# Histone H4 (A0A9L0RSJ9) in Equus caballus

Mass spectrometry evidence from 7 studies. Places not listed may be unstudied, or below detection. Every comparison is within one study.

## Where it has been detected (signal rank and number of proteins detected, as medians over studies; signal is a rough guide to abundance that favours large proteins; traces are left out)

* articular cartilage [#10 of 3000 (1 study)]
* superficial digital flexor tendon [#39 of 4600 (1 study)]
* deep digital flexor tendon [#45 of 3900 (1 study)]
* common digital extensor tendon [#46 of 3800 (1 study)]
* yolk sac fluid [#68 of 660 (1 study)]
* synovial fluid [#210 of 670 (1 study)]
* uterine fluid [#170 of 360 (1 study)]
* seminal plasma [#360 of 550 (1 study)]

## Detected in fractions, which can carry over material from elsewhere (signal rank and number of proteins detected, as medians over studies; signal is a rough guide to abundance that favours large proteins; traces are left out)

* superficial digital flexor tendon, interfascicular matrix [#28 of 370 (1 study)]
* superficial digital flexor tendon, fascicles [#28 of 230 (1 study)]
* co-culture, culture medium [#94 of 600 (1 study)]
* myofibroblasts, culture medium [#140 of 610 (1 study)]

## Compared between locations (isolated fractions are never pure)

* Equus caballus | superficial digital flexor tendon vs common digital extensor tendon | 1.6x higher (n=19)